== Equus caballus G protein-coupled receptor kinase interacting ArfGAP 1 (GIT1) ==

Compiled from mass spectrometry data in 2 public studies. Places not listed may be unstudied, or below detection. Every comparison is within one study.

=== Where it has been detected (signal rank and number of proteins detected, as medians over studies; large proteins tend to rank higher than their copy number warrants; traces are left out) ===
superficial digital flexor tendon [#2800 of 4600 (1 study)]
left ventricle [#3000 of 4500 (1 study)]
right atrium [#3100 of 4800 (1 study)]
left atrium [#3100 of 4500 (1 study)]
right ventricle [#3200 of 4600 (1 study)]